Dbndd1 (Dysbindin domain-containing protein 1), Mus musculus

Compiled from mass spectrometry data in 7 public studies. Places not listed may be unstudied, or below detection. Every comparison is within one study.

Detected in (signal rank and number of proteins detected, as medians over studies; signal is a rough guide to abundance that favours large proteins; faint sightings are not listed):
* 1-cell embryo | rank 1400 of 2500 (1 study)
* full-grown oocytes | rank 1400 of 2200 (1 study)
* 2-cell embryo | rank 1500 of 2200 (1 study)
* oocytes | rank 2100 of 3700 (3 studies, 1400 to 4000)
* hippocampus | rank 4800 of 7300 (1 study)

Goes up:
* 4 weeks vs 1 week of age, in brain of C57BL/6J mice: 1.7-fold (n=9)
* untreated culture for 12 h vs 0 h, in cultured early preimplantation embryos of mice: 3.4-fold (n=2)
* postnatal day 5 vs day 2, in oocytes isolated from mouse ovaries: 2.9-fold (n=6)

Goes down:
* blastocyst vs full-grown oocyte, in blastocysts from C57BL/6J female x PWK/PhJ male mice, cultured in vitro from 8-cell embryos vs full-grown oocytes of C57BL/6J female mice: quantified only in Full-grown oocyte (n=2)
* postnatal day 15 vs day 10, in oocytes isolated from mouse ovaries: 1.7-fold (n=6)